Glutamine--fructose-6-phosphate aminotransferase [isomerizing] 1 (GFAT1) in Arabidopsis thaliana

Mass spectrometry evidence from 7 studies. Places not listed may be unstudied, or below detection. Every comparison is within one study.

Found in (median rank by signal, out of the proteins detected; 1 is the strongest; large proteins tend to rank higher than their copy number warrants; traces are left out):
• root — no. 3300 of 5500 (2 studies, 2800 to 3900)
• seedling — no. 3600 of 6000 (2 studies, 3400 to 3900)

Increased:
• pNHP1 line vs wild type [leaves of 28-day-old Arabidopsis thaliana plants]: 2.7-fold (n=3)
• pNHP2 line vs wild type [leaves of 28-day-old Arabidopsis thaliana plants]: 2.2-fold (n=3)
• imbibed (48 h) vs after-ripened seeds, monosomal fraction [seeds of Arabidopsis thaliana accession Col-0]: 2.9-fold (n=3)
• imbibed (48 h) vs freshly harvested seeds, polysomal fraction [seeds of Arabidopsis thaliana accession Col-0]: 9.6-fold (n=3)
• carbon starvation vs control with carbon [Arabidopsis thaliana Col-0 plants]: 2.1-fold (n=4)
• nitrogen starvation vs control with nitrogen [Arabidopsis thaliana Col-0 plants]: quantified only in nitrogen starvation (n=4)

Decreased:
• Cvi-0 vs Col-0, imbibed seeds, monosomal fraction [seeds of Arabidopsis thaliana accession Cvi-0 vs seeds of Arabidopsis thaliana accession Col-0]: 5.1-fold (n=3)
• Cvi-0 vs Col-0, imbibed seeds, polysomal fraction [seeds of Arabidopsis thaliana accession Cvi-0 vs seeds of Arabidopsis thaliana accession Col-0]: 2.9-fold (n=3)
• nitrogen starvation vs control with nitrogen, in atg7 knockout [Arabidopsis thaliana plants]: 1.5-fold (n=4)